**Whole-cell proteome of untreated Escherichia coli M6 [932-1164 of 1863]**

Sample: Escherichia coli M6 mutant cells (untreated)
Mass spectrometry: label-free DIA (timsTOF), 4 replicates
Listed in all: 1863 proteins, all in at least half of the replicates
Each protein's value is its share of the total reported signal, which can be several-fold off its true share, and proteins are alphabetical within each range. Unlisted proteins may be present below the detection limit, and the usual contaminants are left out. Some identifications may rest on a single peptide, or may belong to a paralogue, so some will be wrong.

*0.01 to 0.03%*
gene	accession	name
adiC	P60061	Arginine/agmatine antiporter
allR	P0ACN4	HTH-type transcriptional repressor AllR
alsB	P39265	D-allose-binding periplasmic protein
amiC	P63883	N-acetylmuramoyl-L-alanine amidase AmiC
amn	P0AE12	AMP nucleosidase
argR	P0A6D0	Arginine repressor
aroG/aroF	P0AB91	Phospho-2-dehydro-3-deoxyheptonate aldolase, Phe-sensitive
azoR	P41407	FMN-dependent NADH:quinone oxidoreductase
btuE	P06610	Thioredoxin/glutathione peroxidase BtuE
coaD	P0A6I6	Phosphopantetheine adenylyltransferase
cstA	P15078	Peptide transporter CstA
cysH	P17854	Phosphoadenosine 5'-phosphosulfate reductase
dcd	P28248	dCTP deaminase
def	P0A6K3	Peptide deformylase
degS	P0AEE3	Serine endoprotease DegS
dgoR	P31460	Galactonate operon transcriptional repressor
eco	P23827	Ecotin
elaB	P0AEH5	Protein ElaB
eutL	P76541	Bacterial microcompartment shell protein EutL
fabZ	P0A6Q6	3-hydroxyacyl-[acyl-carrier-protein] dehydratase FabZ
fadE	Q47146	Acyl-coenzyme A dehydrogenase
fklB	P0A9L3	FKBP-type 22 kDa peptidyl-prolyl cis-trans isomerase
fmt	P23882	Methionyl-tRNA formyltransferase
folA	P0ABQ4	Dihydrofolate reductase
folB	P0AC16	Dihydroneopterin aldolase
fumC	P05042	Fumarate hydratase class II
galR	P03024	HTH-type transcriptional regulator GalR
garK	P23524	Glycerate 2-kinase
gldA	P0A9S5	Glycerol dehydrogenase
glpA	P0A9C0	Anaerobic glycerol-3-phosphate dehydrogenase subunit A
glpC	P0A996	Anaerobic glycerol-3-phosphate dehydrogenase subunit C
gmhB	P63228	D-glycero-beta-D-manno-heptose-1,7-bisphosphate 7-phosphatase
gshB	P04425	Glutathione synthetase
hcxB	P30178	Hydroxycarboxylate dehydrogenase B
hemN	P32131	Oxygen-independent coproporphyrinogen III oxidase
hslO	P0A6Y5	33 kDa chaperonin
hybA	P0AAJ8	Hydrogenase-2 operon protein HybA
ilvE	P0AB80	Branched-chain-amino-acid aminotransferase
infA	P69222	Translation initiation factor IF-1
kbp	P0ADE6	Potassium binding protein Kbp
ligA	P15042	DNA ligase
lolC	P0ADC3	Lipoprotein-releasing system transmembrane protein LolC
lpoA	P45464	Penicillin-binding protein activator LpoA
maeA	P26616	NAD-dependent malic enzyme
mazG	P0AEY3	Nucleoside triphosphate pyrophosphohydrolase
mdoH	P62517	Glucans biosynthesis glucosyltransferase H
menD	P17109	2-succinyl-5-enolpyruvyl-6-hydroxy-3-cyclohexene-1-carboxylate synthase
miaA	P16384	tRNA dimethylallyltransferase
mnmA	P25745	tRNA-specific 2-thiouridylase MnmA
mug	P0A9H1	G/U mismatch-specific DNA glycosylase
murC	P17952	UDP-N-acetylmuramate--L-alanine ligase
nanQ	P45424	N-acetylneuraminate anomerase NanQ
nanY	P39353	2,7-anhydro-N-acetylneuraminate hydratase
narH	P11349	Respiratory nitrate reductase 1 beta chain
narL	P0AF28	Nitrate/nitrite response regulator protein NarL
narZ	P19319	Respiratory nitrate reductase 2 alpha chain
ndh	P00393	Type II NADH:quinone oxidoreductase
nfo	P0A6C1	Endonuclease 4
parE	P20083	DNA topoisomerase 4 subunit B
patZ	P76594	Peptidyl-lysine N-acetyltransferase PatZ
potA	P69874	Spermidine/putrescine import ATP-binding protein PotA
poxB	P07003	Pyruvate dehydrogenase [ubiquinone]
prmB	P39199	Ribosomal protein uL3 glutamine methyltransferase
psd	P0A8K1	Phosphatidylserine decarboxylase proenzyme
pth	P0A7D1	Peptidyl-tRNA hydrolase
queF	Q46920	NADPH-dependent 7-cyano-7-deazaguanine reductase
rdgC	P36767	Recombination-associated protein RdgC
ribB	P0A7J0	3,4-dihydroxy-2-butanone 4-phosphate synthase
rihA	P41409	Pyrimidine-specific ribonucleoside hydrolase RihA
rlmC	P75817	23S rRNA (uracil(747)-C(5))-methyltransferase RlmC
rlmM	P0ADR6	Ribosomal RNA large subunit methyltransferase M
rluC	P0AA39	Ribosomal large subunit pseudouridine synthase C
rraB	P0AF90	Regulator of ribonuclease activity B
rssA	P0AFR0	NTE family protein RssA
ruvB	P0A812	Holliday junction branch migration complex subunit RuvB
sad	P76149	Succinate semialdehyde dehydrogenase [NAD(P)+] Sad
satP	P0AC98	Succinate-acetate/proton symporter SatP
sdhE	P64559	FAD assembly factor SdhE
selB	P14081	Selenocysteine-specific elongation factor
slt	P0AGC3	Soluble lytic murein transglycosylase
sppA	P08395	Protease 4
srlE	P56580	PTS system glucitol/sorbitol-specific EIIB component
ssuE	P80644	FMN reductase (NADPH)
surE	P0A840	5'/3'-nucleotidase SurE
treA	P13482	Periplasmic trehalase
trpC	P00909	Tryptophan biosynthesis protein TrpCF
trpE	P00895	Anthranilate synthase component 1
truB	P60340	tRNA pseudouridine synthase B
tyrB	P04693	Aromatic-amino-acid aminotransferase
uacR	Q46802	Putative uric acid sigma-54-dependent transcriptional regulator UacR
ubiH	P25534	2-octaprenyl-6-methoxyphenol hydroxylase
ubiI	P25535	2-octaprenylphenol hydroxylase
ushA	P07024	Protein UshA
uvrY	P0AED5	Response regulator UvrY
wecC	P27829	UDP-N-acetyl-D-mannosamine dehydrogenase
wecG	P27836	UDP-N-acetyl-D-mannosaminuronic acid transferase
wzzE	P0AG00	ECA polysaccharide chain length modulation protein
yacL	P0A8E5	UPF0231 protein YacL
yadG	P36879	Uncharacterized ABC transporter ATP-binding protein YadG
yaeH	P62768	UPF0325 protein YaeH
yahK	P75691	Aldehyde reductase YahK
ybeD	P0A8J4	UPF0250 protein YbeD
ybeL	P0AAT9	Uncharacterized protein YbeL
ycaR	P0AAZ7	UPF0434 protein YcaR
ycbB	P22525	Probable L,D-transpeptidase YcbB
ycbJ	P0AB03	Uncharacterized protein YcbJ
yceD	P0AB28	Large ribosomal RNA subunit accumulation protein YceD
yddE	P37757	Uncharacterized isomerase YddE
ydeN	P77318	Uncharacterized sulfatase YdeN
yfaY	P77808	NMN amidohydrolase-like protein YfaY
yfcZ	P0AD33	UPF0381 protein YfcZ
yfjD	P37908	UPF0053 inner membrane protein YfjD
ygjR	P42599	Uncharacterized oxidoreductase YgjR
yhaJ	P67660	Probable HTH-type transcriptional regulator YhaJ
yhdE	P25536	dTTP/UTP pyrophosphatase
yhhX	P46853	Uncharacterized oxidoreductase YhhX
yjgR	P39342	Uncharacterized protein YjgR
yjiM	P39384	Putative dehydratase subunit YjiM
yqaB	P77475	Fructose-1-phosphate phosphatase YqaB
ytfJ	P39187	Uncharacterized protein YtfJ
ytfQ	P39325	Galactofuranose-binding protein YtfQ
zntA	P37617	Zinc/cadmium/lead-transporting P-type ATPase

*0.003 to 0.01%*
symbol	accession	protein
aegA	P37127	Putative oxidoreductase AegA
ahr	P27250	Aldehyde reductase Ahr
alaA	P0A959	Glutamate-pyruvate aminotransferase AlaA
aroD	P05194	3-dehydroquinate dehydratase
cobB	P75960	NAD-dependent protein deacylase
codA	P25524	Cytosine deaminase
copA	Q59385	Copper-exporting P-type ATPase
cspD	P0A968	Cold shock-like protein CspD
cspE	P0A972	Cold shock-like protein CspE
cutC	P67826	PF03932 family protein CutC
cysG	P0AEA8	Siroheme synthase
cytR	P0ACN7	HTH-type transcriptional repressor CytR
dapE	P0AED7	Succinyl-diaminopimelate desuccinylase
darP	P0A8X0	Dual-action ribosomal maturation protein DarP
dbpA	P21693	ATP-dependent RNA helicase DbpA
dcuC	P0ABP3	Anaerobic C4-dicarboxylate transporter DcuC
emrA	P27303	Multidrug export protein EmrA
fadL	P10384	Long-chain fatty acid transport protein
fdnH	P0AAJ3	Formate dehydrogenase, nitrate-inducible, iron-sulfur subunit
fdx	P0A9R4	2Fe-2S ferredoxin
fetA	P77279	Probable iron export ATP-binding protein FetA
flu	P39180	Antigen 43
folC	P08192	Dihydrofolate synthase/folylpolyglutamate synthase
frmA	P25437	S-(hydroxymethyl)glutathione dehydrogenase
fruB	P69811	Multiphosphoryl transfer protein
fucU	P0AEN8	L-fucose mutarotase
gltD	P09832	Glutamate synthase [NADPH] small chain
gntR	P0ACP5	HTH-type transcriptional regulator GntR
gph	P32662	Phosphoglycolate phosphatase
gsk	P0AEW6	Guanosine-inosine kinase
guaD	P76641	Guanine deaminase
hemD	P09126	Uroporphyrinogen-III synthase
hexR	P46118	HTH-type transcriptional regulator HexR
hisC	P06986	Histidinol-phosphate aminotransferase
hisJ	P0AEU0	Histidine-binding periplasmic protein
ilvA	P04968	L-threonine dehydratase biosynthetic IlvA
ilvC	P05793	Ketol-acid reductoisomerase (NADP(+))
ilvN	P0ADF8	Acetolactate synthase isozyme 1 small subunit
ispU	P60472	Ditrans,polycis-undecaprenyl-diphosphate synthase ((2E,6E)-farnesyl-diphosphate specific)
ivy	P0AD59	Inhibitor of vertebrate lysozyme
kdgK	P37647	2-dehydro-3-deoxygluconokinase
lpxB	P10441	Lipid-A-disaccharide synthase
lsrR	P76141	Transcriptional regulator LsrR
maa	P77791	Maltose O-acetyltransferase
malF	P02916	Maltose/maltodextrin transport system permease protein MalF
mdtE	P37636	Multidrug resistance protein MdtE
melA	P06720	Alpha-galactosidase
metJ	P0A8U6	Met repressor
mobA	P32173	Molybdenum cofactor guanylyltransferase
modE	P0A9G8	DNA-binding transcriptional dual regulator ModE
mqsR	Q46865	mRNA interferase toxin MqsR
mukE	P22524	Chromosome partition protein MukE
nagB	P0A759	Glucosamine-6-phosphate deaminase
nanK	P45425	N-acetylmannosamine kinase
nnr	P31806	Bifunctional NAD(P)H-hydrate repair enzyme Nnr
nrfA	P0ABK9	Cytochrome c-552
nsrR	P0AF63	HTH-type transcriptional repressor NsrR
nupC	P0AFF2	Nucleoside permease NupC
oppB	P0AFH2	Oligopeptide transport system permease protein OppB
orn	P0A784	Oligoribonuclease
pepA	P68767	Cytosol aminopeptidase
pflA	P0A9N4	Pyruvate formate-lyase 1-activating enzyme
pitA	P0AFJ7	Low-affinity inorganic phosphate transporter PitA
plsC	P26647	1-acyl-sn-glycerol-3-phosphate acyltransferase
prkB	P0AEX5	Probable phosphoribulokinase
ptsP	P37177	Phosphoenolpyruvate-dependent phosphotransferase system
purN	P08179	Phosphoribosylglycinamide formyltransferase
pyrD	P0A7E1	Dihydroorotate dehydrogenase (quinone)
rarA	P0AAZ4	Replication-associated recombination protein A
rbbA	P37624	Ribosome-associated ATPase
rdgB	P52061	dITP/XTP pyrophosphatase
relB	P0C079	Antitoxin RelB
rimI	P0A944	[Ribosomal protein bS18]-alanine N-acetyltransferase
rlhA	P76104	23S rRNA 5-hydroxycytidine C2501 synthase
rlmG	P42596	Ribosomal RNA large subunit methyltransferase G
rna	P21338	Ribonuclease I
rob	P0ACI0	Right origin-binding protein
rsmB	P36929	Ribosomal RNA small subunit methyltransferase B
sfsA	P0A823	Sugar fermentation stimulation protein A
tcyJ	P0AEM9	L-cystine-binding protein TcyJ
tcyN	P37774	L-cystine transport system ATP-binding protein TcyN
tcyP	P77529	L-cystine transporter TcyP
tnaB	P23173	Low affinity tryptophan permease
tsaE	P0AF67	tRNA threonylcarbamoyladenosine biosynthesis protein TsaE
tyrA	P07023	T-protein
ugpB	P0AG80	sn-glycerol-3-phosphate-binding periplasmic protein UgpB
waaF	P37692	Lipopolysaccharide heptosyltransferase 2
xylF	P37387	D-xylose-binding periplasmic protein
yaiW	P77562	Uncharacterized protein YaiW
ybaL	P39830	Putative cation/proton antiporter YbaL
ybaY	P77717	Uncharacterized lipoprotein YbaY
ybgC	P0A8Z3	Acyl-CoA thioester hydrolase YbgC
ybiT	P0A9U3	Probable ATP-binding protein YbiT
yecJ	P0AD10	Uncharacterized protein YecJ
yeeN	P0A8A2	Probable transcriptional regulatory protein YeeN
yehS	P33355	Uncharacterized protein YehS
yfhM	P76578	Alpha-2-macroglobulin
ygfZ	P0ADE8	tRNA-modifying protein YgfZ
yggX	P0A8P3	Probable Fe(2+)-trafficking protein
yghA	P0AG84	Uncharacterized oxidoreductase YghA
ygiF	P30871	Inorganic triphosphatase
yhbY	P0AGK4	RNA-binding protein YhbY
yheS	P63389	Probable ATP-binding protein YheS
yhhM	P37615	Uncharacterized protein YhhM
yicH	P31433	AsmA family protein YicH
yjgM	P39337	Uncharacterized N-acetyltransferase YjgM
yjjX	P39411	Inosine/xanthosine triphosphatase
ykgE	P77252	Uncharacterized protein YkgE
ykgG	P77433	Uncharacterized protein YkgG
ylaC	P0AAS0	Inner membrane protein YlaC
yqfB	P67603	N(4)-acetylcytidine amidohydrolase